**Iron hydrogenase___(1 of 2) 1.12.7.2 - Ferredoxin hydrogenase / Uptake hydrogenase (HYDA2) in Chlamydomonas reinhardtii**

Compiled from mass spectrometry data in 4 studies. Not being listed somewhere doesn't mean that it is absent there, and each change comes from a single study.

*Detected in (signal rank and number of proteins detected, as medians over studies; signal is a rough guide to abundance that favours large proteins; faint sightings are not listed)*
- cultured cells  no. 1900 of 5000 (2 studies)

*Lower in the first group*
- high light for 24 h vs normal light — Chlamydomonas reinhardtii cells grown photoautotrophically in TP medium (strains CC-124, CC-125 and CC-4375 IFT46::YFP) — quantified only in normal light (n=12)

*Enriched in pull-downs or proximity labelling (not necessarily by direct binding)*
- HA-tagged uL5 pull-down (chloramphenicol) vs untagged control pull-down — anti-HA pull-downs from Chlamydomonas reinhardtii cells — quantified only in uL5 chloramphenicol (n=3)